**PI 18:0_18:2**

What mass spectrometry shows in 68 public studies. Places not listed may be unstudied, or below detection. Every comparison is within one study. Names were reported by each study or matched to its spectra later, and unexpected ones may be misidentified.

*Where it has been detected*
- blood plasma (Homo sapiens) | 15 studies
- liver (Mus musculus) | 6 studies
- blood serum (Mus musculus) | 4 studies
- blood serum (Homo sapiens) | 3 studies
- blood plasma (Mus musculus) | 3 studies
- heart (Mus musculus) | 2 studies
- skeletal muscle (Mus musculus) | 2 studies
- basal ganglia (Mus musculus) | 2 studies
- cerebellum (Mus musculus) | 2 studies
- cerebral cortex (Mus musculus) | 2 studies
- hippocampus (Mus musculus) | 2 studies
- hypothalamus (Mus musculus) | 2 studies
- medulla (Mus musculus) | 2 studies
- midbrain (Mus musculus) | 2 studies
- olfactory bulb (Mus musculus) | 2 studies
- pons (Mus musculus) | 2 studies
- thalamus (Mus musculus) | 2 studies
- cerebrum (Mus musculus) | 2 studies
- right ventricle (Ovis aries) | 2 studies
- right ventricle (Rattus norvegicus) | 2 studies
- blood plasma (Rattus norvegicus) | 2 studies
- bulb (Allium sativum) | 1 study
- aerial parts (Arabidopsis thaliana) | 1 study
- skeletal muscle (Bos taurus) | 1 study
- MDCK cells (Canis lupus familiaris) | 1 study
- 17CM98 cells (Canis lupus familiaris) | 1 study
- Abram cells (Canis lupus familiaris) | 1 study
- Angus cells (Canis lupus familiaris) | 1 study
- Bliley cells (Canis lupus familiaris) | 1 study
- C2 cells (Canis lupus familiaris) | 1 study
- CML10C2 cells (Canis lupus familiaris) | 1 study
- CML6M cells (Canis lupus familiaris) | 1 study
- CMT12 cells (Canis lupus familiaris) | 1 study
- CMT27 cells (Canis lupus familiaris) | 1 study
- CTAC cells (Canis lupus familiaris) | 1 study
- Cindy-HSA cells (Canis lupus familiaris) | 1 study
- D17 cells (Canis lupus familiaris) | 1 study
- DH82 cells (Canis lupus familiaris) | 1 study
- Den-HSA cells (Canis lupus familiaris) | 1 study
- Gracie cells (Canis lupus familiaris) | 1 study
- HMPOS cells (Canis lupus familiaris) | 1 study
- Jones cells (Canis lupus familiaris) | 1 study
- Kinsey cells (Canis lupus familiaris) | 1 study
- McKinley cells (Canis lupus familiaris) | 1 study
- Moresco cells (Canis lupus familiaris) | 1 study
- Nike cells (Canis lupus familiaris) | 1 study
- OS24 cells (Canis lupus familiaris) | 1 study
- OSA8 cells (Canis lupus familiaris) | 1 study
- PARKS cells (Canis lupus familiaris) | 1 study
- SB cells (Canis lupus familiaris) | 1 study
- STSA-1 cells (Canis lupus familiaris) | 1 study
- Tyler1 cells (Canis lupus familiaris) | 1 study
- Tyler2 cells (Canis lupus familiaris) | 1 study
- Yamane cells (Canis lupus familiaris) | 1 study
- skeletal muscle (Danio rerio) | 1 study
- fruit (Fragaria x ananassa) | 1 study
- whole body (Haemonchus contortus) | 1 study
- dried blood spots (Homo sapiens) | 1 study
- K562 cells (Homo sapiens) | 1 study
- tongue (Homo sapiens) | 1 study
- liver (Homo sapiens) | 1 study
- subcutaneous adipose tissue (Homo sapiens) | 1 study
- visceral adipose tissue (Homo sapiens) | 1 study
- fallopian tube epithelial cells (Homo sapiens) | 1 study
- A549 cells (Homo sapiens) | 1 study
- A549 cells (Homo sapiens with Rickettsia parkeri) | 1 study
- feces (Homo sapiens) | 1 study
- hippocampus (Homo sapiens) | 1 study
- MDA-MB-231 cells (Homo sapiens) | 1 study
- U2OS cells (Homo sapiens) | 1 study
- blood (Homo sapiens) | 1 study
- RCC4 cells (Homo sapiens) | 1 study
- leaf (Lactuca sativa) | 1 study
- fruit (Malus domestica) | 1 study
- adrenal gland (Mus musculus) | 1 study
- brown adipose tissue (Mus musculus) | 1 study
- kidney (Mus musculus) | 1 study
- small intestine (Mus musculus) | 1 study
- testis (Mus musculus) | 1 study
- white adipose tissue (Mus musculus) | 1 study
- skin (Mus musculus) | 1 study
- blood plasma (Mus musculus with Plasmodium chabaudi) | 1 study
- lung (Mus musculus) | 1 study
- lung (Mus musculus with Mycobacterium tuberculosis) | 1 study
- adipose tissue (Mus musculus) | 1 study
- KPC cells (Mus musculus) | 1 study
- stomach contents (Mus musculus) | 1 study
- proximal small intestine contents (Mus musculus) | 1 study
- mid small intestine contents (Mus musculus) | 1 study
- distal small intestine contents (Mus musculus) | 1 study
- liver tumor (Mus musculus) | 1 study
- CD8+ T cells (Mus musculus) | 1 study
- spinal cord (Mus musculus) | 1 study
- bone marrow-derived macrophages (Mus musculus) | 1 study
- spleen (Myotis lucifugus) | 1 study
- spleen (Myotis lucifugus with Pseudogymnoascus destructans) | 1 study
- leaf (Ocimum basilicum) | 1 study
- aerial parts (Oryza sativa) | 1 study
- blood serum (Rattus norvegicus) | 1 study
- gastrocnemius muscle (Rattus norvegicus) | 1 study
- heart (Rattus norvegicus) | 1 study
- kidney (Rattus norvegicus) | 1 study
- lung (Rattus norvegicus) | 1 study
- liver (Rattus norvegicus) | 1 study
- brown adipose tissue (Rattus norvegicus) | 1 study
- aerial parts (Solanum melongena) | 1 study

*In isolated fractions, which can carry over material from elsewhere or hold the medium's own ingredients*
- heart, mitochondria (Mus musculus) | 1 study

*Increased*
- serum of adult male C57BL/6J mice | offspring high-fat diet vs control diet, mothers on control diet | 1.7× (n=7)
- bone marrow-derived macrophages from mice | LPS plus IFNγ vs untreated | 1.8× (n=4)
- brown adipose tissue of 8-10 week old male C57BL/6J mice | Fads2 knockout vs wild type | 3.8× (n=3)
- cerebellum of male and female C57BL/6NCrl mice | 16 weeks vs 3 weeks old | 1.6× (n=16)
- kidney of 8-10 week old male C57BL/6J mice | Fads2 knockout vs wild type | 3.1× (n=3)
- liver of 8-10 week old male C57BL/6J mice | Fads2 knockout vs wild type | 3.6× (n=3)
- liver of 6-week-old male C57BL/6J mice | Scd1-defective (Scd1 ab-2J) vs wild type | 1.5× (n=5)
- lung of adult female BALB/c mice | 4 weeks after Mycobacterium tuberculosis infection vs uninfected | 2.1× (n=6)
- lung of adult female BALB/c mice | 12 weeks after Mycobacterium tuberculosis infection vs uninfected | 1.8× (n=5)
- skeletal muscle of 8-10 week old male C57BL/6J mice | Fads2 knockout vs wild type | 3× (n=3)
- hind leg skeletal muscle of 6-week-old male C57BL/6J mice | Scd1-defective (Scd1 ab-2J) vs wild type | 2.2× (n=5)
- skin of 6-week-old male C57BL/6J mice | Scd1-defective (Scd1 ab-2J) vs wild type | 2× (n=5)
- testis of 8-10 week old male C57BL/6J mice | Fads2 knockout vs wild type | 14× (n=3)
- white abdominal fat of 6-week-old male C57BL/6J mice | Scd1-defective (Scd1 ab-2J) vs wild type | 1.6× (n=5)

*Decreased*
- EDTA blood plasma of 10-month-old male db/db mice vs EDTA blood plasma of 10-month-old male db/m mice | db/db diabetic vs db/m control, both at daytime (ZT5) | 2.1× (n=4)
- plasma of female NZO/HILtJ mice | Plasmodium chabaudi infection vs uninfected | 1.6× (n=10)
- activated OT-I CD8+ T cells from mice expanded in culture | phosphoethanolamine (3 days) vs control medium | 1.7× (n=5)
- activated OT-I CD8+ T cells from mice expanded in culture | phosphoethanolamine (5 days) vs control medium | 1.6× (n=5)

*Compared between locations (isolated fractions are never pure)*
- Mus musculus | cerebellum vs cerebral cortex, both 16 weeks old | 2.2× higher (n=16)